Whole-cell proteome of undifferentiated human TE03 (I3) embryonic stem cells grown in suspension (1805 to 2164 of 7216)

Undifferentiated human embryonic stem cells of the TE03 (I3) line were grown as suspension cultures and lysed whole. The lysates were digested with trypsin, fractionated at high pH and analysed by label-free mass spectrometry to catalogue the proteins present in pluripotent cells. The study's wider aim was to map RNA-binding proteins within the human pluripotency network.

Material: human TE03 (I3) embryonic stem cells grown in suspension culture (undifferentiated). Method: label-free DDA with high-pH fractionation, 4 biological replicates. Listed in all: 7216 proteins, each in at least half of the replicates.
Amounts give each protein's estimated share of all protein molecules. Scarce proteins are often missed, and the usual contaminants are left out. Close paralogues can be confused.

rank,gene,name,amount (ppm),found in
1805,PPP1R14B,Protein phosphatase 1 regulatory subunit 14B,68,4/4
1806,ATAD3B,ATPase family AAA domain-containing protein 3B,68,4/4
1807,DPM3,Dolichol-phosphate mannosyltransferase subunit 3,68,4/4
1808,TMEM97,Sigma intracellular receptor 2,68,4/4
1809,UNG,Uracil-DNA glycosylase,67,4/4
1810,SMARCD1,SWI/SNF-related matrix-associated actin-dependent regulator of chromatin subfamily D member 1,67,4/4
1811,SCCPDH,Saccharopine dehydrogenase-like oxidoreductase,67,4/4
1812,ADISSP,Adipose-secreted signaling protein,67,4/4
1813,GPX8,Probable glutathione peroxidase 8,67,4/4
1814,RANBP2,E3 SUMO-protein ligase RanBP2,67,4/4
1815,ORMDL3,ORM1-like protein 3,67,4/4
1816,HNRNPH2,Heterogeneous nuclear ribonucleoprotein H2,67,4/4
1817,POLR1G,DNA-directed RNA polymerase I subunit RPA34,67,4/4
1818,CALB1,Calbindin,67,4/4
1819,OPA1,"Dynamin-like GTPase OPA1, mitochondrial",67,4/4
1820,NUP205,Nuclear pore complex protein Nup205,67,4/4
1821,MAP1LC3B/MAP1LC3B2,Microtubule-associated protein 1 light chain 3 beta,67,4/4
1822,CMPK1,UMP-CMP kinase,67,4/4
1823,ATP6V0D1,V-type proton ATPase subunit d 1,67,4/4
1824,WDR18,WD repeat-containing protein 18,67,4/4
1825,LANCL1,Glutathione S-transferase LANCL1,66,4/4
1826,MRPL48,Large ribosomal subunit protein mL48,66,4/4
1827,DDX39A,ATP-dependent RNA helicase DDX39A,66,4/4
1828,NSA2,Ribosome biogenesis protein NSA2 homolog,66,4/4
1829,SMIM20,Small integral membrane protein 20,66,4/4
1830,EXOSC10,Exosome complex component 10,66,4/4
1831,PAXX,Protein PAXX,66,4/4
1832,PRAF2,PRA1 family protein 2,66,4/4
1833,TMED7,Transmembrane emp24 domain-containing protein 7,66,4/4
1834,DNM2,Dynamin-2,66,4/4
1835,RBMS1,"RNA-binding motif, single-stranded-interacting protein 1",66,4/4
1836,CUL3,Cullin-3,66,4/4
1837,UBTF,Nucleolar transcription factor 1,66,4/4
1838,BZW2,eIF5-mimic protein 1,66,4/4
1839,SCAMP2,Secretory carrier-associated membrane protein 2,66,4/4
1840,CHRAC1,Chromatin accessibility complex protein 1,66,4/4
1841,CEBPZ,CCAAT/enhancer-binding protein zeta,66,4/4
1842,PTGR2,Prostaglandin reductase 2,66,4/4
1843,METTL1,tRNA (guanine-N(7)-)-methyltransferase,66,4/4
1844,RBM47,RNA-binding protein 47,66,4/4
1845,ARFGAP2,ADP-ribosylation factor GTPase-activating protein 2,66,4/4
1846,HUWE1,E3 ubiquitin-protein ligase HUWE1,65,4/4
1847,PARN,Poly(A)-specific ribonuclease PARN,65,4/4
1848,ZNF598,E3 ubiquitin-protein ligase ZNF598,65,4/4
1849,ARSL,Arylsulfatase L,65,4/4
1850,UBE2T,Ubiquitin-conjugating enzyme E2 T,65,4/4
1851,CPSF4,Cleavage and polyadenylation specificity factor subunit 4,65,4/4
1852,SALL2,Sal-like protein 2,65,4/4
1853,NDUFA10,"NADH dehydrogenase [ubiquinone] 1 alpha subcomplex subunit 10, mitochondrial",65,4/4
1854,CDC34,Ubiquitin-conjugating enzyme E2 R1,65,4/4
1855,TRIM25,E3 ubiquitin/ISG15 ligase TRIM25,65,4/4
1856,MAPK14,Mitogen-activated protein kinase 14,65,4/4
1857,SNX1,Sorting nexin-1,65,4/4
1858,SMAD4,Mothers against decapentaplegic homolog 4,65,4/4
1859,GCLC,Glutamate--cysteine ligase catalytic subunit,65,4/4
1860,CDK6,Cyclin-dependent kinase 6,65,4/4
1861,DNPEP,Aspartyl aminopeptidase,64,4/4
1862,MRPS15,Small ribosomal subunit protein uS15m,64,4/4
1863,HDDC2,5'-deoxynucleotidase HDDC2,64,4/4
1864,NCAPD2,Condensin complex subunit 1,64,4/4
1865,PDCD11,Protein RRP5 homolog,64,4/4
1866,AIP,AH receptor-interacting protein,64,4/4
1867,DNAJC11,DnaJ homolog subfamily C member 11,64,4/4
1868,NCAPH,Condensin complex subunit 2,64,4/4
1869,TMED5,Transmembrane emp24 domain-containing protein 5,64,4/4
1870,NUP107,Nuclear pore complex protein Nup107,64,4/4
1871,PDE12,"2',5'-phosphodiesterase 12",64,4/4
1872,DDX23,Probable ATP-dependent RNA helicase DDX23,64,4/4
1873,PELP1,"Proline-, glutamic acid- and leucine-rich protein 1",64,4/4
1874,NUP214,Nuclear pore complex protein Nup214,64,4/4
1875,ZFR,Zinc finger RNA-binding protein,64,4/4
1876,MRPL9,Large ribosomal subunit protein bL9m,64,4/4
1877,CHERP,Calcium homeostasis endoplasmic reticulum protein,64,4/4
1878,FLNC,Filamin-C,64,4/4
1879,DHX30,ATP-dependent RNA helicase DHX30,63,4/4
1880,MORF4L1,Mortality factor 4-like protein 1,63,4/4
1881,PYGB,"Glycogen phosphorylase, brain form",63,4/4
1882,NOSIP,Nitric oxide synthase-interacting protein,63,4/4
1883,ASF1A,Histone chaperone ASF1A,63,4/4
1884,PPP3R1,Calcineurin subunit B type 1,63,4/4
1885,PCYOX1,Prenylcysteine oxidase 1,63,4/4
1886,FAM32A,Protein FAM32A,63,4/4
1887,ADD3,Gamma-adducin,63,4/4
1888,EMC4,ER membrane protein complex subunit 4,63,4/4
1889,DSP,Desmoplakin,63,4/4
1890,RBPJ,Recombining binding protein suppressor of hairless,63,4/4
1891,MBD3,Methyl-CpG-binding domain protein 3,63,4/4
1892,AP3S1,AP-3 complex subunit sigma-1,63,4/4
1893,MRPL45,Large ribosomal subunit protein mL45,63,4/4
1894,TTC1,Tetratricopeptide repeat protein 1,63,4/4
1895,GTF2A2,Transcription initiation factor IIA subunit 2,63,4/4
1896,DDI2,Protein DDI1 homolog 2,63,4/4
1897,HMOX2,Heme oxygenase 2,63,4/4
1898,RCL1,RNA 3'-terminal phosphate cyclase-like protein,63,4/4
1899,SEC24C,Protein transport protein Sec24C,63,4/4
1900,AP2S1,AP-2 complex subunit sigma,62,4/4
1901,TRIP13,Pachytene checkpoint protein 2 homolog,62,4/4
1902,GNG10,Guanine nucleotide-binding protein G(I)/G(S)/G(O) subunit gamma-10,62,4/4
1903,CLPX,"ATP-dependent clpX-like chaperone, mitochondrial",62,4/4
1904,PLS1,Plastin-1,62,4/4
1905,PRRC2C,Protein PRRC2C,62,4/4
1906,IVD,"Isovaleryl-CoA dehydrogenase, mitochondrial",62,4/4
1907,VAMP8,Vesicle-associated membrane protein 8,62,4/4
1908,AKAP12,A-kinase anchor protein 12,62,4/4
1909,RRP15,RRP15-like protein,62,4/4
1910,ACIN1,Apoptotic chromatin condensation inducer in the nucleus,62,4/4
1911,UQCC2,Ubiquinol-cytochrome c reductase complex assembly factor 2,62,4/4
1912,NT5DC1,5'-nucleotidase domain-containing protein 1,62,4/4
1913,TSPAN13,Tetraspanin-13,62,4/4
1914,PES1,Pescadillo homolog,62,4/4
1915,PMVK,Phosphomevalonate kinase,62,4/4
1916,NAPRT,Nicotinate phosphoribosyltransferase,62,4/4
1917,LSM14A,Protein LSM14 homolog A,62,4/4
1918,FKBP5,Peptidyl-prolyl cis-trans isomerase FKBP5,62,4/4
1919,STAT3,Signal transducer and activator of transcription 3,62,4/4
1920,MRE11,Double-strand break repair protein MRE11,62,4/4
1921,KLC1,Kinesin light chain 1,62,4/4
1922,CUL1,Cullin-1,62,4/4
1923,SQSTM1,Sequestosome-1,62,4/4
1924,VRTN,Vertnin,62,4/4
1925,THRAP3,Thyroid hormone receptor-associated protein 3,61,4/4
1926,TRUB1,Pseudouridylate synthase TRUB1,61,4/4
1927,FAM241B,Protein FAM241B,61,4/4
1928,ZW10,Centromere/kinetochore protein zw10 homolog,61,4/4
1929,STAU2,Double-stranded RNA-binding protein Staufen homolog 2,61,4/4
1930,HNRNPLL,Heterogeneous nuclear ribonucleoprotein L-like,61,4/4
1931,GADD45GIP1,Large ribosomal subunit protein mL64,61,4/4
1932,MSI1,RNA-binding protein Musashi homolog 1,61,4/4
1933,GSTK1,Glutathione S-transferase kappa 1,61,4/4
1934,METTL3,N(6)-adenosine-methyltransferase catalytic subunit METTL3,61,4/4
1935,NUP85,Nuclear pore complex protein Nup85,61,4/4
1936,ATG4B,Cysteine protease ATG4B,61,4/4
1937,MAK16,Protein MAK16 homolog,61,4/4
1938,TST,Thiosulfate sulfurtransferase,61,4/4
1939,CFAP20,Cilia- and flagella-associated protein 20,61,4/4
1940,FAM50A,Protein FAM50A,61,4/4
1941,DMAC1,Distal membrane-arm assembly complex protein 1,61,4/4
1942,MRPL32,Large ribosomal subunit protein bL32m,61,4/4
1943,SON,Protein SON,61,4/4
1944,SNF8,Vacuolar-sorting protein SNF8,61,4/4
1945,MRPL20,Large ribosomal subunit protein bL20m,61,4/4
1946,ARHGAP8,Rho GTPase-activating protein 8,61,4/4
1947,TP53BP1,TP53-binding protein 1,61,4/4
1948,CORO7,Coronin-7,60,4/4
1949,EXOSC2,Exosome complex component RRP4,60,4/4
1950,CDC73,Parafibromin,60,4/4
1951,ATP6AP2,Renin receptor,60,4/4
1952,KYAT3,Kynurenine--oxoglutarate transaminase 3,60,4/4
1953,AGPS,"Alkyldihydroxyacetonephosphate synthase, peroxisomal",60,4/4
1954,POLR2H,"DNA-directed RNA polymerases I, II, and III subunit RPABC3",60,4/4
1955,LAMP2,Lysosome-associated membrane glycoprotein 2,60,4/4
1956,AP3B1,AP-3 complex subunit beta-1,60,4/4
1957,NNT,"NAD(P) transhydrogenase, mitochondrial",60,4/4
1958,TMX2,Thioredoxin-related transmembrane protein 2,60,4/4
1959,PSMF1,Proteasome inhibitor PI31 subunit,60,4/4
1960,PLAAT3,Phospholipase A and acyltransferase 3,60,4/4
1961,PPDPF,Pancreatic progenitor cell differentiation and proliferation factor,60,4/4
1962,CSTF3,Cleavage stimulation factor subunit 3,60,4/4
1963,CYRIB,CYFIP-related Rac1 interactor B,60,4/4
1964,SEC23A,Protein transport protein Sec23A,60,4/4
1965,SORD,Sorbitol dehydrogenase,60,4/4
1966,EPS15L1,Epidermal growth factor receptor substrate 15-like 1,60,4/4
1967,AS3MT,Arsenite methyltransferase,60,4/4
1968,UBA6,Ubiquitin-like modifier-activating enzyme 6,60,4/4
1969,MRPS33,Small ribosomal subunit protein mS33,59,4/4
1970,TPRG1L,Tumor protein p63-regulated gene 1-like protein,59,3/4
1971,RBM26,RNA-binding protein 26,59,4/4
1972,PAF1,RNA polymerase II-associated factor 1 homolog,59,4/4
1973,CBL,E3 ubiquitin-protein ligase CBL,59,4/4
1974,TPX2,Targeting protein for Xklp2,59,4/4
1975,LRBA,Lipopolysaccharide-responsive and beige-like anchor protein,59,4/4
1976,NGDN,Neuroguidin,59,4/4
1977,ARPC1A,Actin-related protein 2/3 complex subunit 1A,59,4/4
1978,PIH1D1,PIH1 domain-containing protein 1,59,4/4
1979,MYEF2,Myelin expression factor 2,59,4/4
1980,NUDT16L1,Tudor-interacting repair regulator protein,59,4/4
1981,RRP12,RRP12-like protein,59,4/4
1982,PRPF4,U4/U6 small nuclear ribonucleoprotein Prp4,59,4/4
1983,ELMOD2,ELMO domain-containing protein 2,59,4/4
1984,TACC3,Transforming acidic coiled-coil-containing protein 3,59,4/4
1985,RAB3GAP2,Rab3 GTPase-activating protein non-catalytic subunit,59,4/4
1986,YARS2,"Tyrosine--tRNA ligase, mitochondrial",59,4/4
1987,TAF10,Transcription initiation factor TFIID subunit 10,59,4/4
1988,GSTZ1,maleylacetoacetate isomerase,59,4/4
1989,NOL11,Nucleolar protein 11,59,4/4
1990,ERAP1,Endoplasmic reticulum aminopeptidase 1,59,4/4
1991,GOLT1B,Vesicle transport protein GOT1B,58,4/4
1992,DCAF7,DDB1- and CUL4-associated factor 7,58,4/4
1993,NAT14,Probable N-acetyltransferase 14,58,4/4
1994,EEA1,Early endosome antigen 1,58,4/4
1995,MRPL30,Large ribosomal subunit protein uL30m,58,4/4
1996,ICAM1,Intercellular adhesion molecule 1,58,4/4
1997,FAM3C,Protein FAM3C,58,4/4
1998,PRMT3,Protein arginine N-methyltransferase 3,58,4/4
1999,TIMM17B,Mitochondrial import inner membrane translocase subunit Tim17-B,58,4/4
2000,ZNRD2,Protein ZNRD2,58,4/4
2001,XPNPEP1,Xaa-Pro aminopeptidase 1,58,4/4
2002,GPS1,COP9 signalosome complex subunit 1,58,4/4
2003,IRGQ,Immunity-related GTPase family Q protein,58,4/4
2004,RAB43,Ras-related protein Rab-43,58,4/4
2005,PFAS,Phosphoribosylformylglycinamidine synthase,58,4/4
2006,ATPAF1,ATP synthase mitochondrial F1 complex assembly factor 1,58,4/4
2007,MEAF6,Chromatin modification-related protein MEAF6,58,4/4
2008,STAT1,Signal transducer and activator of transcription 1-alpha/beta,58,4/4
2009,SEPTIN10,Septin-10,58,4/4
2010,PAPOLA,Poly(A) polymerase alpha,58,4/4
2011,CLU,Clusterin,58,4/4
2012,AP2A2,AP-2 complex subunit alpha-2,58,4/4
2013,HCCS,Holocytochrome c-type synthase,58,4/4
2014,LARS2,"Leucine--tRNA ligase, mitochondrial",58,4/4
2015,SLC35A4,SLC35A4 upstream open reading frame protein,58,4/4
2016,RPAP3,RNA polymerase II-associated protein 3,58,4/4
2017,ARF5,ADP-ribosylation factor 5,58,4/4
2018,GSS,Glutathione synthetase,58,4/4
2019,GNAI3,Guanine nucleotide-binding protein G(i) subunit alpha-3,57,4/4
2020,TMED4,Transmembrane emp24 domain-containing protein 4,57,4/4
2021,TK1,"Thymidine kinase, cytosolic",57,4/4
2022,NUP153,Nuclear pore complex protein Nup153,57,4/4
2023,SNAPIN,SNARE-associated protein Snapin,57,4/4
2024,TRAM1,Translocating chain-associated membrane protein 1,57,4/4
2025,MTDH,Protein LYRIC,57,4/4
2026,UNC45A,Protein unc-45 homolog A,57,4/4
2027,NCAPG,Condensin complex subunit 3,57,4/4
2028,EMC2,ER membrane protein complex subunit 2,57,4/4
2029,BRD3,Bromodomain-containing protein 3,57,4/4
2030,PRCP,Lysosomal Pro-X carboxypeptidase,57,4/4
2031,PITHD1,PITH domain-containing protein 1,57,4/4
2032,BAG2,BAG family molecular chaperone regulator 2,57,4/4
2033,PCBD1,Pterin-4-alpha-carbinolamine dehydratase,57,4/4
2034,MRPS30,Large ribosomal subunit protein mL65,57,4/4
2035,STT3B,Dolichyl-diphosphooligosaccharide--protein glycosyltransferase subunit STT3B,57,4/4
2036,MRPS14,Small ribosomal subunit protein uS14m,57,4/4
2037,SEC23IP,SEC23-interacting protein,57,4/4
2038,ZNF706,Zinc finger protein 706,57,4/4
2039,YIPF4,Protein YIPF4,57,4/4
2040,PLEC,Plectin,57,4/4
2041,MRPS31,Small ribosomal subunit protein mS31,56,4/4
2042,GFPT2,Glutamine--fructose-6-phosphate aminotransferase [isomerizing] 2,56,4/4
2043,CDC123,Translation initiation factor eIF2 assembly protein,56,4/4
2044,LSM14B,Protein LSM14 homolog B,56,4/4
2045,OXSR1,Serine/threonine-protein kinase OSR1,56,4/4
2046,NDUFAF2,NADH dehydrogenase [ubiquinone] 1 alpha subcomplex assembly factor 2,56,4/4
2047,GMPPB,Mannose-1-phosphate guanylyltransferase catalytic subunit beta,56,4/4
2048,DIAPH1,Protein diaphanous homolog 1,56,4/4
2049,PPP1R8,Nuclear inhibitor of protein phosphatase 1,56,4/4
2050,CASP3,Caspase-3,56,4/4
2051,PIN4,Peptidyl-prolyl cis-trans isomerase NIMA-interacting 4,56,4/4
2052,ARMC1,Armadillo repeat-containing protein 1,56,4/4
2053,UBE2R2,Ubiquitin-conjugating enzyme E2 R2,56,4/4
2054,CUL4B,Cullin-4B,56,4/4
2055,SARS2,"Serine--tRNA ligase, mitochondrial",56,4/4
2056,THOP1,Thimet oligopeptidase,56,4/4
2057,TBL3,Transducin beta-like protein 3,56,4/4
2058,ACY1,Aminoacylase-1,56,4/4
2059,SNX3,Sorting nexin-3,55,4/4
2060,CDCA8,Borealin,55,4/4
2061,ARL8A/ARL8B,ADP-ribosylation factor-like protein 8A,55,4/4
2062,MSI2,RNA-binding protein Musashi homolog 2,55,4/4
2063,AP1G1,AP-1 complex subunit gamma-1,55,4/4
2064,LHPP,Phospholysine phosphohistidine inorganic pyrophosphate phosphatase,55,4/4
2065,GLS,"Glutaminase kidney isoform, mitochondrial",55,4/4
2066,CHCHD5,Coiled-coil-helix-coiled-coil-helix domain-containing protein 5,55,4/4
2067,PPP5C,Serine/threonine-protein phosphatase 5,55,4/4
2068,HS1BP3,HCLS1-binding protein 3,55,4/4
2069,NUP98,Nuclear pore complex protein Nup98-Nup96,55,4/4
2070,DIABLO,Diablo IAP-binding mitochondrial protein,55,4/4
2071,MIEN1,Migration and invasion enhancer 1,55,4/4
2072,TMED2,Transmembrane emp24 domain-containing protein 2,55,4/4
2073,TRIP6,Thyroid receptor-interacting protein 6,55,4/4
2074,PPME1,Protein phosphatase methylesterase 1,55,4/4
2075,CMC2,COX assembly mitochondrial protein 2 homolog,55,4/4
2076,HAGH,"Hydroxyacylglutathione hydrolase, mitochondrial",55,4/4
2077,GINS3,DNA replication complex GINS protein PSF3,55,4/4
2078,WDR43,WD repeat-containing protein 43,55,4/4
2079,CSTF2,Cleavage stimulation factor subunit 2,55,4/4
2080,GAA,Lysosomal alpha-glucosidase,55,4/4
2081,NDUFAF3,NADH dehydrogenase [ubiquinone] 1 alpha subcomplex assembly factor 3,54,4/4
2082,EXOSC9,Exosome complex component RRP45,54,4/4
2083,NUDT1,Oxidized purine nucleoside triphosphate hydrolase,54,4/4
2084,GTF2F1,General transcription factor IIF subunit 1,54,4/4
2085,PLK1,Serine/threonine-protein kinase PLK1,54,4/4
2086,PDS5A,Sister chromatid cohesion protein PDS5 homolog A,54,4/4
2087,TIPRL,TIP41-like protein,54,4/4
2088,HBS1L,HBS1-like protein,54,4/4
2089,SNW1,SNW domain-containing protein 1,54,4/4
2090,NAA25,"N-alpha-acetyltransferase 25, NatB auxiliary subunit",54,4/4
2091,CCDC43,Coiled-coil domain-containing protein 43,54,4/4
2092,UBQLN2,Ubiquilin-2,54,4/4
2093,NUP133,Nuclear pore complex protein Nup133,54,4/4
2094,MAPKAPK3,MAP kinase-activated protein kinase 3,54,4/4
2095,MRPL44,Large ribosomal subunit protein mL44,54,4/4
2096,RNF2,E3 ubiquitin-protein ligase RING2,54,4/4
2097,TBL1XR1,F-box-like/WD repeat-containing protein TBL1XR1,54,4/4
2098,MRPL24,Large ribosomal subunit protein uL24m,54,4/4
2099,ATL2,Atlastin-2,54,4/4
2100,CPSF3,Cleavage and polyadenylation specificity factor subunit 3,54,4/4
2101,OSTF1,Osteoclast-stimulating factor 1,54,4/4
2102,PXN,Paxillin,54,4/4
2103,LGALSL,Galectin-related protein,54,4/4
2104,FRG1,Protein FRG1,54,4/4
2105,SPARC,SPARC,54,4/4
2106,MRPS27,Small ribosomal subunit protein mS27,54,4/4
2107,GINS2,DNA replication complex GINS protein PSF2,54,4/4
2108,VPS28,Vacuolar protein sorting-associated protein 28 homolog,53,4/4
2109,RDX,Radixin,53,4/4
2110,MRPL39,Large ribosomal subunit protein mL39,53,4/4
2111,TATDN1,Deoxyribonuclease TATDN1,53,4/4
2112,ARF6,ADP-ribosylation factor 6,53,4/4
2113,DRG2,Developmentally-regulated GTP-binding protein 2,53,4/4
2114,HP1BP3,Heterochromatin protein 1-binding protein 3,53,4/4
2115,SMPDL3B,Acid sphingomyelinase-like phosphodiesterase 3b,53,4/4
2116,DNAJA3,"DnaJ homolog subfamily A member 3, mitochondrial",53,4/4
2117,TOR1AIP1,Torsin-1A-interacting protein 1,53,4/4
2118,DCTN1,Dynactin subunit 1,53,4/4
2119,ICMT,Protein-S-isoprenylcysteine O-methyltransferase,53,4/4
2120,C11orf68,UPF0696 protein C11orf68,53,4/4
2121,NDUFC2/NDUFC2-KCTD14,NADH dehydrogenase [ubiquinone] 1 subunit C2,53,4/4
2122,GTF3C5,General transcription factor 3C polypeptide 5,53,4/4
2123,IGFBP2,Insulin-like growth factor-binding protein 2,53,4/4
2124,UTP15,U3 small nucleolar RNA-associated protein 15 homolog,52,4/4
2125,SELENOS,Selenoprotein S,52,4/4
2126,PDHX,"Pyruvate dehydrogenase protein X component, mitochondrial",52,4/4
2127,UTP14A,U3 small nucleolar RNA-associated protein 14 homolog A,52,4/4
2128,KLC2,Kinesin light chain 2,52,4/4
2129,CDKN2AIPNL,CDKN2AIP N-terminal-like protein,52,4/4
2130,MRPL2,Large ribosomal subunit protein uL2m,52,4/4
2131,FHL3,Four and a half LIM domains protein 3,52,4/4
2132,PTCD3,Small ribosomal subunit protein mS39,52,4/4
2133,CA14,Carbonic anhydrase 14,52,4/4
2134,ACAD8,"Isobutyryl-CoA dehydrogenase, mitochondrial",52,4/4
2135,YES1,Tyrosine-protein kinase Yes,52,4/4
2136,SRPRA,Signal recognition particle receptor subunit alpha,52,4/4
2137,CHEK1,Serine/threonine-protein kinase Chk1,52,4/4
2138,CDK2,Cyclin-dependent kinase 2,52,4/4
2139,LRPAP1,Alpha-2-macroglobulin receptor-associated protein,52,4/4
2140,SIRT1,NAD-dependent protein deacetylase sirtuin-1,52,4/4
2141,SMAD2,Mothers against decapentaplegic homolog 2,52,4/4
2142,C11orf54,Ester hydrolase C11orf54,52,4/4
2143,PEF1,Peflin,52,4/4
2144,HIBCH,"3-hydroxyisobutyryl-CoA hydrolase, mitochondrial",52,4/4
2145,ALDH4A1,"Delta-1-pyrroline-5-carboxylate dehydrogenase, mitochondrial",52,4/4
2146,UTP18,U3 small nucleolar RNA-associated protein 18 homolog,52,4/4
2147,MED20,Mediator of RNA polymerase II transcription subunit 20,52,4/4
2148,DSC2,Desmocollin-2,51,4/4
2149,IGF2R,Cation-independent mannose-6-phosphate receptor,51,4/4
2150,ACACA,Acetyl-CoA carboxylase 1,51,4/4
2151,ATP6V1C1,V-type proton ATPase subunit C 1,51,4/4
2152,ARFGEF1,Brefeldin A-inhibited guanine nucleotide-exchange protein 1,51,4/4
2153,MRPL27,Large ribosomal subunit protein bL27m,51,4/4
2154,PDE6D,"Retinal rod rhodopsin-sensitive cGMP 3',5'-cyclic phosphodiesterase subunit delta",51,4/4
2155,SUPT4H1,Transcription elongation factor SPT4,51,4/4
2156,SULT1A4/SULT1A3,Sulfotransferase 1A4,51,4/4
2157,TXN2,"Thioredoxin, mitochondrial",51,4/4
2158,CDK11B/CDK11A,Cyclin-dependent kinase 11B,51,4/4
2159,FTSJ3,pre-rRNA 2'-O-ribose RNA methyltransferase FTSJ3,51,4/4
2160,MRPL1,Large ribosomal subunit protein uL1m,51,4/4
2161,SLC2A1,"Solute carrier family 2, facilitated glucose transporter member 1",51,4/4
2162,MYBBP1A,Myb-binding protein 1A,51,4/4
2163,ZMYND8,MYND-type zinc finger-containing chromatin reader ZMYND8,51,4/4
2164,STK24,Serine/threonine-protein kinase 24,51,4/4